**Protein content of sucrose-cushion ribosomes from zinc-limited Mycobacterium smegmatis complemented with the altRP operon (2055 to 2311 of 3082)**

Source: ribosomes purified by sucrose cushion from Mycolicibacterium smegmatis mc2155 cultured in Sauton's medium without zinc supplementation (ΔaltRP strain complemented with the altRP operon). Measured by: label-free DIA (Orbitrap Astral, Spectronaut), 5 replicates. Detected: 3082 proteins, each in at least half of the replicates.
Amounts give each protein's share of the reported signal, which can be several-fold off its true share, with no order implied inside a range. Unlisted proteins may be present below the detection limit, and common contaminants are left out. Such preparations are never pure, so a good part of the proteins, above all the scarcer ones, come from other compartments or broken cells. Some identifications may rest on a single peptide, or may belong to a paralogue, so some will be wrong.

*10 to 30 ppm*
{"symbol": "adhc1/adhC2", "accession": "P0CH36", "name": "NADP-dependent alcohol dehydrogenase C 1"}
{"symbol": "alr", "accession": "A0QSR6", "name": "Alanine racemase"}
{"symbol": "atpB", "accession": "A0R206", "name": "ATP synthase subunit a"}
{"symbol": "cobM", "accession": "A0QZ30", "name": "Precorrin-4 C11-methyltransferase"}
{"symbol": "cobN", "accession": "A0QZ17", "name": "Cobaltochelatase, CobN subunit"}
{"symbol": "dcd", "accession": "A0QQ98", "name": "dCTP deaminase, dUMP-forming"}
{"symbol": "dgt", "accession": "O52199", "name": "Deoxyguanosinetriphosphate triphosphohydrolase-like protein"}
{"symbol": "dhaK", "accession": "A0QU93", "name": "Dihydroxyacetone kinase, DhaK subunit"}
{"symbol": "dthD", "accession": "A0QYC2", "name": "D-threitol dehydrogenase"}
{"symbol": "dut", "accession": "A0QW08", "name": "Deoxyuridine 5'-triphosphate nucleotidohydrolase"}
{"symbol": "efp", "accession": "A0QWR4", "name": "Elongation factor P"}
{"symbol": "fbiA", "accession": "A0QTG2", "name": "Phosphoenolpyruvate transferase"}
{"symbol": "fdhD", "accession": "A0R194", "name": "Sulfur carrier protein FdhD"}
{"symbol": "fni", "accession": "A0QRB5", "name": "Isopentenyl-diphosphate delta-isomerase"}
{"symbol": "folK", "accession": "A0R584", "name": "2-amino-4-hydroxy-6-hydroxymethyldihydropteridine diphosphokinase"}
{"symbol": "fpg", "accession": "A0QV21", "name": "Formamidopyrimidine-DNA glycosylase"}
{"symbol": "gabT", "accession": "A0QWJ0", "name": "4-aminobutyrate transaminase"}
{"symbol": "glgX", "accession": "A0QX62", "name": "Glycogen debranching enzyme GlgX"}
{"symbol": "glmU", "accession": "A0R3C7", "name": "Bifunctional protein GlmU"}
{"symbol": "gmk", "accession": "A0QWS9", "name": "Guanylate kinase"}
{"symbol": "hypB", "accession": "A0QUN5", "name": "Hydrogenase accessory protein HypB"}
{"symbol": "ltaE", "accession": "A0R0N9", "name": "L-threonine aldolase, low-specificity"}
{"symbol": "mce", "accession": "A0R1Y8", "name": "Methylmalonyl-CoA epimerase"}
{"symbol": "miaA", "accession": "A0QVX9", "name": "tRNA dimethylallyltransferase"}
{"symbol": "MSMEG_0090", "accession": "A0QNL8", "name": "Integral membrane bound transporter domain-containing protein"}
{"symbol": "MSMEG_0132", "accession": "A0QNR0", "name": "ABC transporter permease"}
{"symbol": "MSMEG_0148", "accession": "A0QNS6", "name": "Transcriptional regulator, TetR family protein"}
{"symbol": "MSMEG_0192", "accession": "A0QNX0", "name": "Transcriptional regulator, RpiR family protein"}
{"symbol": "MSMEG_0195", "accession": "A0QNX3", "name": "Steroid monooxygenase"}
{"symbol": "MSMEG_0239", "accession": "A0QP16", "name": "O-acetylhomoserine/O-acetylserine sulfhydrylase"}
{"symbol": "MSMEG_0303", "accession": "A0QP79", "name": "Alcohol dehydrogenase, zinc-containing"}
{"symbol": "MSMEG_0385", "accession": "A0QPG0", "name": "Glycosyl transferase"}
{"symbol": "MSMEG_0390", "accession": "A0QPG5", "name": "Acyltransferase"}
{"symbol": "MSMEG_0414", "accession": "A0QPI9", "name": "2-oxoglutarate-dependent ethylene/succinate-forming enzyme"}
{"symbol": "MSMEG_0438", "accession": "A0QPL3", "name": "Periplasmic binding protein"}
{"symbol": "MSMEG_0471", "accession": "A0QPP5", "name": "Transcriptional regulator LysR family protein"}
{"symbol": "MSMEG_0472", "accession": "A0QPP7", "name": "Lipoprotein"}
{"symbol": "MSMEG_0506", "accession": "A0QPT0", "name": "ABC transporter, permease protein"}
{"symbol": "MSMEG_0523", "accession": "A0QPU6", "name": "DNA-binding protein"}
{"symbol": "MSMEG_0536", "accession": "A0QPV9", "name": "Intracellular protease, PfpI family protein"}
{"symbol": "MSMEG_0546", "accession": "A0QPW9", "name": "Methyltransferase type 12 domain-containing protein"}
{"symbol": "MSMEG_0603", "accession": "A0QQ26", "name": "Acyl-CoA dehydrogenase"}
{"symbol": "MSMEG_0681", "accession": "A0QQA1", "name": "P450 heme-thiolate protein"}
{"symbol": "MSMEG_0685", "accession": "A0QQA5", "name": "Oxidoreductase, molybdopterin-binding subunit"}
{"symbol": "MSMEG_0708", "accession": "A0QQC7", "name": "Transcriptional regulator, LysR family protein"}
{"symbol": "MSMEG_0719", "accession": "A0QQD8", "name": "nitric oxide dioxygenase"}
{"symbol": "MSMEG_0742", "accession": "A0QQG0", "name": "Probable transcriptional regulatory protein"}
{"symbol": "MSMEG_0768", "accession": "A0QQI6", "name": "Rhodanese domain-containing protein"}
{"symbol": "MSMEG_0839", "accession": "A0QQQ5", "name": "ATP-dependent protease La (LON) domain subfamily protein"}
{"symbol": "MSMEG_0860", "accession": "A0QQS5", "name": "CDP-diacylglycerol--serine O-phosphatidyltransferase"}
{"symbol": "MSMEG_0862", "accession": "A0QQS7", "name": "Molybdopterin molybdenumtransferase"}
{"symbol": "MSMEG_0885", "accession": "A0QQV0", "name": "Mce-associated membrane protein"}
{"symbol": "MSMEG_0899", "accession": "A0QQW4", "name": "Prolyl oligopeptidase family protein"}
{"symbol": "MSMEG_0944", "accession": "A0QR09", "name": "DNA binding domain, excisionase family protein"}
{"symbol": "MSMEG_0970", "accession": "A0QR34", "name": "Phosphoglycerate mutase family protein"}
{"symbol": "MSMEG_0999", "accession": "A0QR64", "name": "Integral membrane protein"}
{"symbol": "MSMEG_1027", "accession": "A0QR88", "name": "Luciferase-like domain-containing protein"}
{"symbol": "MSMEG_1058", "accession": "A0QRB6", "name": "IS1096, tnpR protein"}
{"symbol": "MSMEG_1074", "accession": "A0QRD1", "name": "Polysaccharide deacetylase"}
{"symbol": "MSMEG_1078", "accession": "A0QRD6", "name": "Hydrolase"}
{"symbol": "MSMEG_1101", "accession": "A0QRF8", "name": "Uncharacterized protein"}
{"symbol": "MSMEG_1153", "accession": "A0QRK9", "name": "FAD dependent oxidoreductase"}
{"symbol": "MSMEG_1155", "accession": "A0QRL1", "name": "Carnitinyl-CoA dehydratase"}
{"symbol": "MSMEG_1198", "accession": "A0QRQ2", "name": "Response regulator"}
{"symbol": "MSMEG_1248", "accession": "A0QRV1", "name": "Protein NO VEIN C-terminal domain-containing protein"}
{"symbol": "MSMEG_1269", "accession": "A0QRX1", "name": "Ser/Thr protein phosphatase family protein"}
{"symbol": "MSMEG_1311", "accession": "A0QS13", "name": "Oligopeptide transporter, OPT family protein"}
{"symbol": "MSMEG_1330", "accession": "A0QS32", "name": "MarR-family protein transcriptional regulator"}
{"symbol": "MSMEG_1363", "accession": "A0QS61", "name": "Glucokinase"}
{"symbol": "MSMEG_1374", "accession": "A0QS72", "name": "Ribose ABC transporter, periplasmic binding protein"}
{"symbol": "MSMEG_1382", "accession": "A0QS80", "name": "MmpL5 protein"}
{"symbol": "MSMEG_1475", "accession": "A0QSG9", "name": "Luciferase-like domain-containing protein"}
{"symbol": "MSMEG_1482", "accession": "A0QSH6", "name": "Putative S-adenosyl-L-methionine-dependent methyltransferase MSMEG_1482/MSMEI_1446"}
{"symbol": "MSMEG_1540", "accession": "A0QSN4", "name": "ATP-dependent RNA helicase"}
{"symbol": "MSMEG_1544", "accession": "A0QSN8", "name": "PduO protein"}
{"symbol": "MSMEG_1548", "accession": "A0QSP2", "name": "Propanediol utilization: dehydratase, medium subunit"}
{"symbol": "MSMEG_1566", "accession": "A0QSQ7", "name": "Oxidoreductase"}
{"symbol": "MSMEG_1592", "accession": "A0QST3", "name": "Uncharacterized protein"}
{"symbol": "MSMEG_1682", "accession": "A0QT20", "name": "Flavin-containing monooxygenase FMO"}
{"symbol": "MSMEG_1695", "accession": "A0QT33", "name": "Phosphoglucomutase/phosphomannomutase"}
{"symbol": "MSMEG_1738", "accession": "A0QT72", "name": "Probable conserved transmembrane protein"}
{"symbol": "MSMEG_1742", "accession": "A0QT76", "name": "Oxidoreductase"}
{"symbol": "MSMEG_1745", "accession": "A0QT79", "name": "Transcriptional regulator"}
{"symbol": "MSMEG_1782", "accession": "A0QTB6", "name": "Oxidoreductase, short chain dehydrogenase/reductase family protein"}
{"symbol": "MSMEG_1808", "accession": "A0QTE2", "name": "Fe-S metabolism associated SufE"}
{"symbol": "MSMEG_1823", "accession": "A0QTF6", "name": "TIGR03089 family protein"}
{"symbol": "MSMEG_1835", "accession": "A0QTG7", "name": "TobH protein"}
{"symbol": "MSMEG_1838", "accession": "A0QTH0", "name": "Cationic amino acid transporter"}
{"symbol": "MSMEG_1873", "accession": "A0QTK1", "name": "dTMP kinase"}
{"symbol": "MSMEG_1891", "accession": "A0QTL9", "name": "Abasic site processing protein"}
{"symbol": "MSMEG_1962", "accession": "A0QTU0", "name": "Lipoprotein"}
{"symbol": "MSMEG_1966", "accession": "A0QTU3", "name": "SnoaL-like domain-containing protein"}
{"symbol": "MSMEG_1995", "accession": "A0QTX1", "name": "Transcriptional regulator MdcY family protein"}
{"symbol": "MSMEG_2010", "accession": "A0QTY6", "name": "Stress responsive A/B Barrel Domain superfamily protein"}
{"symbol": "MSMEG_2019", "accession": "A0QTZ4", "name": "Short-chain dehydrogenase/reductase SDR"}
{"symbol": "MSMEG_2083", "accession": "A0QU56", "name": "Histidinol-phosphatase"}
{"symbol": "MSMEG_2117", "accession": "A0QU87", "name": "Beta-glucoside-specific EII permease"}
{"symbol": "MSMEG_2133", "accession": "A0QUA3", "name": "DUF190 domain-containing protein"}
{"symbol": "MSMEG_2142", "accession": "A0QUB1", "name": "Gp36 protein"}
{"symbol": "MSMEG_2177", "accession": "A0QUE3", "name": "Fmnh2-utilizing oxygenase"}
{"symbol": "MSMEG_2179", "accession": "A0QUE5", "name": "Transcriptional regulatory protein"}
{"symbol": "MSMEG_2208", "accession": "A0QUH4", "name": "Acyl-CoA dehydrogenase"}
{"symbol": "MSMEG_2344", "accession": "A0QUV1", "name": "Dehydrogenase"}
{"symbol": "MSMEG_2382", "accession": "A0QUY6", "name": "5-carboxymethyl-2-hydroxymuconate delta-isomerase"}
{"symbol": "MSMEG_2443", "accession": "A0QV45", "name": "DUF2469 family protein"}
{"symbol": "MSMEG_2459", "accession": "A0QV61", "name": "Transporter ATPase"}
{"symbol": "MSMEG_2487", "accession": "A0QV88", "name": "4-aminobutyrate aminotransferase"}
{"symbol": "MSMEG_2489", "accession": "A0QV90", "name": "Transcriptional regulator, GntR family protein, putative"}
{"symbol": "MSMEG_2516", "accession": "A0QVB6", "name": "Oxidoreductase"}
{"symbol": "MSMEG_2583", "accession": "A0QVI2", "name": "Transcriptional regulator"}
{"symbol": "MSMEG_2598", "accession": "A0QVJ7", "name": "Short chain dehydrogenase"}
{"symbol": "MSMEG_2648", "accession": "A0QVP7", "name": "Sfp-type phosphopantetheinyl transferase"}
{"symbol": "MSMEG_2658", "accession": "A0QVQ7", "name": "Beta-lactamase"}
{"symbol": "MSMEG_2690", "accession": "A0QVT6", "name": "DNA translocase FtsK"}
{"symbol": "MSMEG_2693", "accession": "A0QVU0", "name": "Competence-damaged protein"}
{"symbol": "MSMEG_2700", "accession": "A0QVU7", "name": "DUF3046 domain-containing protein"}
{"symbol": "MSMEG_2779", "accession": "A0QW22", "name": "DUF3000 domain-containing protein"}
{"symbol": "MSMEG_2868", "accession": "A0QWA0", "name": "Transcriptional regulator, PadR family protein"}
{"symbol": "MSMEG_2900", "accession": "A0QWD3", "name": "2-hydroxy-6-oxo-6-phenylhexa-2,4-dienoate hydrolase"}
{"symbol": "MSMEG_2910", "accession": "A0QWE1", "name": "Transcriptional regulator, GntR family protein"}
{"symbol": "MSMEG_2924", "accession": "A0QWF5", "name": "Permease binding-protein component"}
{"symbol": "MSMEG_3000", "accession": "A0QWN0", "name": "Metallopeptidase, zinc binding"}
{"symbol": "MSMEG_3026", "accession": "A0QWQ5", "name": "Putative pre-16S rRNA nuclease"}
{"symbol": "MSMEG_3098", "accession": "A0QWX5", "name": "ATPase"}
{"symbol": "MSMEG_3127", "accession": "A0QX04", "name": "Conserved protein, DUF59"}
{"symbol": "MSMEG_3173", "accession": "A0QX50", "name": "L-asparaginase"}
{"symbol": "MSMEG_3198", "accession": "A0QX74", "name": "Hydrolase, NUDIX family protein"}
{"symbol": "MSMEG_3216", "accession": "A0QX92", "name": "thioredoxin-dependent peroxiredoxin"}
{"symbol": "MSMEG_3240", "accession": "A0QXB5", "name": "DNA-binding response regulator, LuxR family protein"}
{"symbol": "MSMEG_3244", "accession": "A0QXB8", "name": "Uncharacterized protein"}
{"symbol": "MSMEG_3254", "accession": "A0QXC7", "name": "RDD family protein, putative"}
{"symbol": "MSMEG_3260", "accession": "A0QXD3", "name": "LysR-family protein transcriptional regulator"}
{"symbol": "MSMEG_3284", "accession": "A0QXF7", "name": "Transcriptional regulator, MarR family protein"}
{"symbol": "MSMEG_3302", "accession": "A0QXH4", "name": "Short-chain dehydrogenase/reductase SDR"}
{"symbol": "MSMEG_3328", "accession": "A0QXJ8", "name": "Uncharacterized protein"}
{"symbol": "MSMEG_3332", "accession": "A0QXK2", "name": "Transcriptional regulator, TetR family protein"}
{"symbol": "MSMEG_3343", "accession": "A0QXL2", "name": "Uncharacterized protein"}
{"symbol": "MSMEG_3376", "accession": "A0QXP4", "name": "Beta-lactamase"}
{"symbol": "MSMEG_3395", "accession": "A0QXR3", "name": "Short chain dehydrogenase"}
{"symbol": "MSMEG_3425", "accession": "A0QXU1", "name": "TetR-family protein transcriptional regulator"}
{"symbol": "MSMEG_3468", "accession": "A0QXY3", "name": "AMP-binding enzyme"}
{"symbol": "MSMEG_3475", "accession": "A0QXZ1", "name": "Uncharacterized protein"}
{"symbol": "MSMEG_3476", "accession": "A0QXZ2", "name": "Peptidase, M48 family protein"}
{"symbol": "MSMEG_3477", "accession": "A0QXZ3", "name": "Possible inv protein"}
{"symbol": "MSMEG_3500", "accession": "A0QY16", "name": "Peroxide stress protein YaaA"}
{"symbol": "MSMEG_3506", "accession": "A0QY22", "name": "Amino acid decarboxylase, Pyridoxal-dependent protein"}
{"symbol": "MSMEG_3534", "accession": "A0QY49", "name": "4-hydroxybenzoyl-CoA thioesterase"}
{"symbol": "MSMEG_3536", "accession": "A0QY51", "name": "Sugar transport protein"}
{"symbol": "MSMEG_3574", "accession": "A0QY89", "name": "TPR domain protein"}
{"symbol": "MSMEG_3618", "accession": "A0QYD3", "name": "Alanine and proline-rich secreted protein Apa"}
{"symbol": "MSMEG_3649", "accession": "A0QYG4", "name": "DUF881 domain-containing protein"}
{"symbol": "MSMEG_3753", "accession": "A0QYR2", "name": "Hydrolase"}
{"symbol": "MSMEG_3759", "accession": "A0QYR5", "name": "Putative 3-methyladenine DNA glycosylase"}
{"symbol": "MSMEG_3795", "accession": "A0QYV0", "name": "Recombinase RecA"}
{"symbol": "MSMEG_3798", "accession": "A0QYV3", "name": "Uncharacterized protein"}
{"symbol": "MSMEG_3806", "accession": "A0QYW0", "name": "Winged helix DNA-binding domain-containing protein"}
{"symbol": "MSMEG_3861", "accession": "A0QZ14", "name": "Amidohydrolase 3"}
{"symbol": "MSMEG_3872", "accession": "A0QZ25", "name": "Precorrin-8X methylmutase"}
{"symbol": "MSMEG_3888", "accession": "A0QZ41", "name": "Protein pafC"}
{"symbol": "MSMEG_3914", "accession": "A0QZ65", "name": "Beta-lactamase"}
{"symbol": "MSMEG_3958", "accession": "A0QZA9", "name": "Bleomycin resistance protein"}
{"symbol": "MSMEG_3970", "accession": "A0QZC2", "name": "Glutamyl-tRNA(Gln) amidotransferase subunit A"}
{"symbol": "MSMEG_4040", "accession": "A0QZI8", "name": "Nitroreductase"}
{"symbol": "MSMEG_4085", "accession": "A0QZM9", "name": "Nitrilotriacetate monooxygenase component A"}
{"symbol": "MSMEG_4165", "accession": "A0QZV7", "name": "[NAD+] benzaldehyde dehydrogenase"}
{"symbol": "MSMEG_4186", "accession": "A0QZX7", "name": "PAC2 family protein"}
{"symbol": "MSMEG_4205", "accession": "A0QZZ5", "name": "Transcriptional regulator"}
{"symbol": "MSMEG_4249", "accession": "A0R038", "name": "Uncharacterized protein"}
{"symbol": "MSMEG_4257", "accession": "A0R046", "name": "Uncharacterized protein"}
{"symbol": "MSMEG_4299", "accession": "A0R088", "name": "Enoyl-CoA hydratase/isomerase"}
{"symbol": "MSMEG_4311", "accession": "A0R099", "name": "SURF1-like protein"}
{"symbol": "MSMEG_4330", "accession": "A0R0B7", "name": "Short chain dehydrogenase"}
{"symbol": "MSMEG_4333", "accession": "A0R0C0", "name": "Transcriptional regulator, TetR family protein"}
{"symbol": "MSMEG_4348", "accession": "A0R0D5", "name": "acetolactate synthase"}
{"symbol": "MSMEG_4354", "accession": "A0R0E1", "name": "Dipeptide-binding protein of ABC transport system"}
{"symbol": "MSMEG_4358", "accession": "A0R0E5", "name": "D-beta-hydroxybutyrate dehydrogenase"}
{"symbol": "MSMEG_4382", "accession": "A0R0G9", "name": "Dehydrogenase/reductase SDR family protein member 10"}
{"symbol": "MSMEG_4464", "accession": "A0R0P9", "name": "Modulator of DNA gyrase"}
{"symbol": "MSMEG_4486", "accession": "A0R0S0", "name": "Transcriptional regulator, ArsR family protein"}
{"symbol": "MSMEG_4494", "accession": "A0R0S8", "name": "Cytidine deaminase"}
{"symbol": "MSMEG_4648", "accession": "A0R173", "name": "DNA-binding protein"}
{"symbol": "MSMEG_4667", "accession": "A0R192", "name": "Transcriptional regulator, LysR family protein"}
{"symbol": "MSMEG_4715", "accession": "A0R1D7", "name": "Acyl-CoA dehydrogenase"}
{"symbol": "MSMEG_4737", "accession": "A0R1F8", "name": "Polysaccharide pyruvyl transferase domain-containing protein"}
{"symbol": "MSMEG_4740", "accession": "A0R1G1", "name": "Glycosyltransferase family protein 28"}
{"symbol": "MSMEG_4974", "accession": "A0R237", "name": "Rrf2 family protein (Putative transcriptional regulator)"}
{"symbol": "MSMEG_4989", "accession": "A0R252", "name": "histidine kinase"}
{"symbol": "MSMEG_5007", "accession": "A0R270", "name": "LprB protein"}
{"symbol": "MSMEG_5009", "accession": "A0R272", "name": "ABC transporter"}
{"symbol": "MSMEG_5025", "accession": "A0R289", "name": "Transcriptional regulator"}
{"symbol": "MSMEG_5026", "accession": "A0R288", "name": "HNH nuclease domain-containing protein"}
{"symbol": "MSMEG_5031", "accession": "A0R294", "name": "Type-5 uracil-DNA glycosylase"}
{"symbol": "MSMEG_5088", "accession": "A0R2F0", "name": "Tetratricopeptide repeat family protein"}
{"symbol": "MSMEG_5089", "accession": "A0R2F1", "name": "ESX-1 secretion-associated protein EspA/EspE-like domain-containing protein"}
{"symbol": "MSMEG_5100", "accession": "A0R2G2", "name": "Pyruvate ferredoxin/flavodoxin oxidoreductase family protein"}
{"symbol": "MSMEG_5159", "accession": "A0R2L7", "name": "DNA-binding response regulator, putative"}
{"symbol": "MSMEG_5173", "accession": "A0R2N1", "name": "O-methyltransferase, putative"}
{"symbol": "MSMEG_5228", "accession": "A0R2T6", "name": "3-beta hydroxysteroid dehydrogenase/isomerase family protein"}
{"symbol": "MSMEG_5264", "accession": "A0R2X2", "name": "GPP34 family phosphoprotein"}
{"symbol": "MSMEG_5279", "accession": "A0R2Y7", "name": "Rhodanese domain-containing protein"}
{"symbol": "MSMEG_5300", "accession": "A0R308", "name": "Short-chain type dehydrogenase/reductase"}
{"symbol": "MSMEG_5304", "accession": "A0R312", "name": "histidine kinase"}
{"symbol": "MSMEG_5306", "accession": "A0R313", "name": "Transcriptional regulatory protein"}
{"symbol": "MSMEG_5315", "accession": "A0R323", "name": "N-acetylmuramoyl-L-alanine amidase"}
{"symbol": "MSMEG_5395", "accession": "A0R398", "name": "histidine kinase"}
{"symbol": "MSMEG_5424", "accession": "A0R3C6", "name": "Transcriptional regulator, TetR family protein"}
{"symbol": "MSMEG_5466", "accession": "A0R3G6", "name": "Oxidoreductase"}
{"symbol": "MSMEG_5475", "accession": "A0R3H5", "name": "Acetate operon repressor"}
{"symbol": "MSMEG_5493", "accession": "A0R3J3", "name": "Acetyl-/propionyl-coenzyme A carboxylase alpha chain"}
{"symbol": "MSMEG_5505", "accession": "A0R3K5", "name": "DUF1707 domain-containing protein"}
{"symbol": "MSMEG_5560", "accession": "A0R3Q7", "name": "Glyoxalase"}
{"symbol": "MSMEG_5601", "accession": "A0R3U7", "name": "Uncharacterized protein"}
{"symbol": "MSMEG_5821", "accession": "A0R4G2", "name": "Caax amino protease family protein"}
{"symbol": "MSMEG_5839", "accession": "A0R4H9", "name": "Protease 2"}
{"symbol": "MSMEG_5871", "accession": "A0R4K9", "name": "HIT family protein"}
{"symbol": "MSMEG_5928", "accession": "A0R4R6", "name": "DUF4956 domain-containing protein"}
{"symbol": "MSMEG_5931", "accession": "A0R4R9", "name": "Short chain dehydrogenase"}
{"symbol": "MSMEG_6004", "accession": "A0R4Z2", "name": "Oxidoreductase, 2-nitropropane dioxygenase family protein"}
{"symbol": "MSMEG_6019", "accession": "A0R505", "name": "ABC-type sugar transport system ATPase component"}
{"symbol": "MSMEG_6060", "accession": "A0R544", "name": "Permease"}
{"symbol": "MSMEG_6061", "accession": "A0R545", "name": "TIGR03943 family protein"}
{"symbol": "MSMEG_6129", "accession": "A0R5B1", "name": "non-specific serine/threonine protein kinase"}
{"symbol": "MSMEG_6208", "accession": "A0R5I9", "name": "Palmitoyl-CoA hydrolase"}
{"symbol": "MSMEG_6212", "accession": "A0R5J3", "name": "Hemerythrin HHE cation binding domain subfamily protein, putative"}
{"symbol": "MSMEG_6215", "accession": "A0R5J6", "name": "SIMPL domain-containing protein"}
{"symbol": "MSMEG_6228", "accession": "A0R5K9", "name": "Uncharacterized protein"}
{"symbol": "MSMEG_6280", "accession": "A0R5R1", "name": "Nucleoid-associated protein MSMEG_6280"}
{"symbol": "MSMEG_6338", "accession": "A0R5W7", "name": "Phosphoglycerate mutase family protein, putative"}
{"symbol": "MSMEG_6352", "accession": "A0R5X9", "name": "DUF4334 domain-containing protein"}
{"symbol": "MSMEG_6363", "accession": "A0R5Y9", "name": "Cysteine desulfurase family protein"}
{"symbol": "MSMEG_6423", "accession": "A0R648", "name": "Glycerophosphoryl diester phosphodiesterase family protein"}
{"symbol": "MSMEG_6485", "accession": "A0R6B0", "name": "ATP binding protein"}
{"symbol": "MSMEG_6504", "accession": "A0R6C8", "name": "Uncharacterized protein"}
{"symbol": "MSMEG_6563", "accession": "A0R6I7", "name": "Dihydrokaempferol 4-reductase"}
{"symbol": "MSMEG_6616", "accession": "A0R6N9", "name": "S-(Hydroxymethyl)glutathione dehydrogenase"}
{"symbol": "MSMEG_6678", "accession": "A0R6U7", "name": "Uncharacterized protein"}
{"symbol": "MSMEG_6688", "accession": "A0R6V9", "name": "Regulatory protein"}
{"symbol": "MSMEG_6705", "accession": "A0R6X4", "name": "Regulatory protein"}
{"symbol": "MSMEG_6727", "accession": "A0R6Z7", "name": "Amino acid permease-associated region"}
{"symbol": "MSMEG_6733", "accession": "A0R703", "name": "Hydrolase, carbon-nitrogen family protein"}
{"symbol": "MSMEG_6738", "accession": "A0R708", "name": "Probable transcriptional regulator YdhC"}
{"symbol": "MSMEG_6741", "accession": "A0R711", "name": "Antar domain protein"}
{"symbol": "MSMEG_6748", "accession": "A0R718", "name": "ATPase component of ABC transporters with duplicated ATPase domains"}
{"symbol": "MSMEG_6766", "accession": "A0R736", "name": "ABC transporter, ATP-binding protein, NodI family protein"}
{"symbol": "MSMEG_6767", "accession": "A0R737", "name": "Mycocerosic acid synthase"}
{"symbol": "MSMEG_6840", "accession": "A0R7A6", "name": "LysR-family protein transcriptional regulator"}
{"symbol": "MSMEG_6908", "accession": "A0R7G9", "name": "HTH-type transcriptional regulator"}
{"symbol": "MSMEG_6921", "accession": "A0R7H8", "name": "UPF0301 protein MSMEG_6921/MSMEI_6732"}
{"symbol": "pheA", "accession": "A0R643", "name": "Prephenate dehydratase"}
{"symbol": "prfA", "accession": "A0R214", "name": "Peptide chain release factor 1"}
{"symbol": "prs", "accession": "A0R3C8", "name": "Ribose-phosphate pyrophosphokinase"}
{"symbol": "pxpA", "accession": "A0R539", "name": "5-oxoprolinase subunit A"}
{"symbol": "ribD", "accession": "A0QWU5", "name": "Riboflavin biosynthesis protein RibD"}
{"symbol": "rimI", "accession": "A0QSS0", "name": "Ribosomal-protein-alanine acetyltransferase"}
{"symbol": "thiE", "accession": "A0QQK7", "name": "Thiamine-phosphate synthase"}
{"symbol": "ung", "accession": "A0QV01", "name": "Uracil-DNA glycosylase"}
{"symbol": "wrbA", "accession": "A0QUX9", "name": "NAD(P)H:quinone oxidoreductase, type IV"}